**Mus musculus Diaph3 (Protein diaphanous homolog 3)**

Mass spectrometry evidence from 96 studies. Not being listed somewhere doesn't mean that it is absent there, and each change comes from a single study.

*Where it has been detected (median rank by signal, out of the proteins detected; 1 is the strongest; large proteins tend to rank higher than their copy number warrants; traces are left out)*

- pluripotent stem cells  no. 1500 of 7000 (1 study)
- B16-F10 cells  no. 1800 of 7400 (1 study)
- E0771 cells  no. 1600 of 6000 (1 study)
- mini-oocytes  no. 1700 of 6000 (1 study)
- lymph node T cells  no. 1900 of 7000 (1 study)
- B cells  no. 2200 of 7500 (1 study)
- Hoxb8-derived macrophages  no. 1900 of 4300 (1 study)
- cortical GFP-negative cells  no. 2100 of 4700 (1 study)
- Th2 cells  no. 2600 of 7200 (2 studies, 2200 to 3000)
- Th17 cells  no. 2600 of 6000 (1 study)
- CD8+ T cells  no. 3000 of 6800 (5 studies, 2300 to 3800)
- embryonic fibroblasts  no. 3100 of 6600 (16 studies, middle half 2300 to 4000)
- MH22a cells  no. 3200 of 6300 (1 study)
- oocytes  no. 2800 of 4800 (2 studies, 2600 to 3100)
- NSC-34 cells  no. 3300 of 6300 (1 study)
- CLU177 cells  no. 2700 of 4100 (1 study)
- C2C12 cells  no. 3300 of 6100 (2 studies, 3100 to 3500)
- full-grown oocytes  no. 2800 of 4200 (1 study)
- Ba/F3 cells  no. 3100 of 5300 (2 studies, 3000 to 3300)
- spermatocytes  no. 3600 of 7000 (1 study)
- immortalized bone marrow-derived macrophages  no. 3100 of 5100 (1 study)
- tenocytes  no. 3400 of 6200 (1 study)
- embryonic stem cells  no. 3200 of 5500 (12 studies, middle half 2600 to 3600)
- bone marrow-derived macrophages  no. 3700 of 7100 (2 studies, 3300 to 4000)
- blood progenitor cells  no. 4000 of 8300 (1 study)
- activated splenocytes  no. 3100 of 5000 (1 study)
- NIH-3T3 cells  no. 3700 of 6800 (2 studies, 3500 to 4000)
- MEF cells  no. 3300 of 5100 (1 study)
- bone marrow inflammatory monocytes  no. 3800 of 6700 (1 study)
- cytotoxic T cells  no. 3900 of 6800 (3 studies, 3800 to 4400)
- round spermatids  no. 4000 of 7000 (1 study)
- mast cells  no. 3900 of 6600 (1 study)
- T cells  no. 4200 of 7400 (1 study)
- N9 microglia  no. 4100 of 6300 (1 study)
- Hepa 1-6 cells  no. 4600 of 7800 (1 study)
- CD4+ T cells  no. 4400 of 7100 (3 studies, 3800 to 4500)
- spermatogonia  no. 4600 of 7300 (1 study)
- MutuDC cells  no. 4300 of 6400 (1 study)
- Neuro-2a cells  no. 4600 of 7200 (2 studies)
- testis  no. 5300 of 9600 (2 studies, 4800 to 5800)
- microglia  no. 4800 of 7400 (1 study)
- MIN6 cells  no. 5200 of 8300 (1 study)

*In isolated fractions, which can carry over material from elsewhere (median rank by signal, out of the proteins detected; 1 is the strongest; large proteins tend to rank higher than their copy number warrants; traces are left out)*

- RAW264.7 cells, phagosomes  no. 580 of 2800 (1 study)
- pluripotent stem cells, chromatin  no. 1200 of 5600 (1 study)

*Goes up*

- B cells purified from lymph nodes of adult C57BL/6 mice | anti-CD40 + IL-4 (40 h) vs naive | quantified only in CD40 + IL-4 (n=3)
- B cells purified from lymph nodes of adult C57BL/6 mice | anti-IgM (40 h) vs naive | quantified only in IgM (n=3)
- B cells purified from lymph nodes of adult C57BL/6 mice | anti-IgM + anti-CD40 (40 h) vs naive | quantified only in IgM + CD40 (n=3)
- B cells purified from lymph nodes of adult C57BL/6 mice | anti-IgM + anti-CD40 + IL-4 (40 h) vs naive | quantified only in IgM + CD40 + IL-4 (n=3)
- B cells purified from lymph nodes of adult C57BL/6 mice | anti-IgM + IL-4 (40 h) vs naive | quantified only in IgM + IL-4 (n=3)
- C2C12 mouse myotubes | T-cadherin siRNA vs control siRNA | 1.8× (n=4)
- activated OT-1 CD8 T cells expanded in culture from mouse lymph nodes, fixed and sorted by cell cycle phase | late G1 (high phospho-Rb) vs G0/early G1 (low phospho-Rb) | 2× (n=3)
- activated OT-1 CD8 T cells expanded in culture from mouse lymph nodes, fixed and sorted by cell cycle phase | S phase vs late G1 phase | 1.5× (n=3)
- activated OT-1 CD8 T cells expanded in culture from mouse lymph nodes, fixed and sorted by cell cycle phase | G2 and M phase vs late G1 phase | 1.8× (n=3)
- CD8+ T cells from wild-type mice | CD3/CD28 stimulation for 48 h vs not stimulated, Foxk1 knockout | quantified only in KO 48 h (n=4)
- 46C mouse embryonic stem cells | 2i + LIF medium vs serum + LIF medium | 1.6× (n=2)
- mouse CCE embryonic stem cells | Lsd1 knockout vs wild type | 1.5× (n=4)
- Lin-negative leukemia stem cells sorted from spleens of leukemic mice | Slc6a6 (TauT) knockout vs wild type | 2.4× (n=5)
- mouse macrophages in culture | Neisseria OMVs (50 µg/mL, 24 h) vs PBS | 3.8× (n=3)
- mouse MBEC4 brain microvascular endothelial cells | low arginine vs normal arginine medium, both with DMSO | 2.1× (n=3)
- mouse MBEC4 brain microvascular endothelial cells | low arginine vs normal arginine medium, both with GCN2iB | 2.3× (n=3)
- oocyte-like cells (mini-oocytes) induced in culture from mouse embryonic stem cells vs fully grown oocytes collected from ovaries of mice | 4F mini-oocytes (day 21) vs in vivo fully grown oocytes | 4.1× (n=3)
- oocyte-like cells (mini-oocytes) induced in culture from mouse embryonic stem cells vs fully grown oocytes collected from ovaries of mice | 8F mini-oocytes (day 21) vs in vivo fully grown oocytes | 3.1× (n=3)
- mouse NIH3T3 fibroblasts, fixed and sorted by cell cycle phase | G2 and M phase vs G1 phase | 2.5× (n=4)

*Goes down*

- primary B cells from mouse lymph nodes, activated in culture | rapamycin vs no rapamycin, both with anti-IgM + anti-CD40 + IL-4 | quantified only in IgM+CD40+IL-4 (n=3)
- splenic CD23+ B cells from mice, purified and stimulated in vitro | TLR9 ligand added vs none, in wild-type B cells stimulated with anti-IgM and anti-CD40 | 1.5× (n=4)
- splenic CD23+ B cells from mice, purified and stimulated in vitro | TLR9 ligand added vs none, in Rock1 knockout B cells stimulated with anti-IgM and anti-CD40 | 1.7× (n=4)
- mouse Ba/F3 cells expressing FLT3-ITD with the insertion in the juxtamembrane domain | quizartinib (24 h) vs untreated | 3.1× (n=4)
- mouse Ba/F3 cells expressing FLT3-ITD with the insertion in the tyrosine kinase domain | quizartinib (24 h) vs untreated | 2.8× (n=4)
- subcellular fractions of mouse Ba/F3 cells expressing FLT3-ITD in the juxtamembrane domain | midostaurin (100 nM, 24 h) vs untreated | 2.9× (n=3)
- single pre-implantation mouse embryos | mTOR inhibitor (2 days) vs normal E4.5 | 2.3× (n=5)
- single pre-implantation mouse embryos | mTOR inhibitor (5 days) vs normal E4.5 | 3.1× (n=4)
- cultured mouse cells with mutant ZNG1 vs cultured mouse cells with wild-type ZNG1 | ZNG1 mutant vs wild type, both with Beng50 | 3.1× (n=4)
- mouse embryonic fibroblasts and early iPSC colonies during reprogramming with Yamanaka factors | day 3 vs day 0 of reprogramming, wild-type | 2.2× (n=3)
- mouse embryonic fibroblasts and early iPSC colonies during reprogramming with Yamanaka factors | day 3 vs day 0 of reprogramming, CYLD-deficient | 1.8× (n=3)
- mouse embryonic fibroblasts with non-phosphorylatable eIF2α (S51A, A/A) | 200 nM halofuginone (5 h) vs untreated, in eIF2α A/A cells | 1.3× (n=2)
- mouse embryonic stem cells (E14TG2a) differentiated towards epiblast-like cells | 48 h of epiblast-like cell induction vs untreated | 3.7× (n=4)
- mouse embryonic stem cells (E14TG2a) differentiated towards epiblast-like cells | 72 h of epiblast-like cell induction vs untreated | 3.5× (n=4)
- mouse E14Tg2a embryonic stem cells | serum/LIF steady state vs 2iL ground state | 1.6× (n=3)
- mouse E14Tg2a embryonic stem cells | epiblast-like stem cells (72 h) vs 2iL ground state | 1.9× (n=3)
- mouse E14Tg2a embryonic stem cells | 2iL to serum/LIF for 1 day vs 2iL | 1.9× (n=3)
- mouse E14Tg2a embryonic stem cells | 2iL to serum/LIF for 3 days vs 2iL | 2.4× (n=3)
- mouse E14Tg2a embryonic stem cells | 2iL to serum/LIF for 7 days vs 2iL | 2× (n=3)
- mouse CCE embryonic stem cells | wild-type LSD1 rescue vs Lsd1 knockout | 1.3× (n=4)
- epiblast-like cells differentiated for 48 h from mouse J1 embryonic stem cells vs naive mouse J1 embryonic stem cells cultured in 2i/LIF | epiblast-like cells (48 h differentiation) vs naive embryonic stem cells, both wild type | 2.1× (n=3)
- mouse EPP2 pancreatic cancer cells with doxycycline-induced Cas9 | Elp3 knockout vs control, both with 50 nM rapamycin | 1.7× (n=5)
- mouse EPP2 pancreatic cancer cells with doxycycline-induced Cas9 | 50 nM rapamycin (40 h) vs DMSO in Ctu1 knockout cells | 1.5× (n=5)
- mouse EPP2 pancreatic cancer cells with doxycycline-induced Cas9 | 50 nM rapamycin (40 h) vs DMSO in Elp3 knockout cells | 1.6× (n=5)
- MutuDC dendritic cell line from mouse | CpG vs mock | 2× (n=3)
- NIH3T3 mouse fibroblast stable clones expressing human Erk1 | day 3 vs day 1 after plating, Erk1 R84S | 2.6× (n=3)
- oocytes isolated from mouse ovaries | postnatal day 15 vs day 10 | 2× (n=6)
- phagosomes isolated from RAW264.7 mouse macrophages | IFN-γ activation vs resting | 1.7× (n=3)
- sorted male germ cells from mouse testis | early diplotene vs late pachytene spermatocytes | 1.6× (n=3)
- splenic B cells from adult C57BL/6J mice | fluvastatin pre-treatment vs none, both LPS + IL-4 in cholesterol-free medium | 3× (n=4)
- testes of postnatal day 14 mice | Stra8-Cre Rnu11 (U11 snRNA) knockout vs control | 2× (n=3)
- in vitro-expanded IL-17-producing γδ T cells from mouse lymph nodes | IL-1β and IL-23 (psoriatic) vs IL-7 alone (homeostatic) | 1.8× (n=12)

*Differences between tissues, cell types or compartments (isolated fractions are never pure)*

- Mus musculus | GFP-positive interneurons vs GFP-negative cells, both sham | 2× lower (n=6)
- Mus musculus T-cell blasts | TIS vs parental cell lysate | 6.9× higher (n=3)
- Mus musculus T-cell blasts | exosomes vs parental cell lysate | 7.8× higher (n=3)
- Mus musculus T-cell blasts | TIS vs parental cell lysate | 11× higher (n=3)

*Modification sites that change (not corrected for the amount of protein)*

- S1070 phosphorylation (Q9Z207): ULK1/ULK2 double knockout mouse embryonic fibroblasts | HBSS starvation (1 h) vs fed DMEM, in ULK1-re-expressing cells | 2× lower (n=5)
- S1072 phosphorylation (Q9Z207): mouse NIH3T3 cell clones stably expressing human Erk1 | day 3 vs day 1 after plating, Erk1 R84S | 2.4× lower (n=3)
- T675 phosphorylation (Q9Z207): mouse Ba/F3 pro-B cells expressing JAK2 V617F | Ybx1 shRNA knockdown vs non-targeting shRNA | quantified only in shNT control (n=4)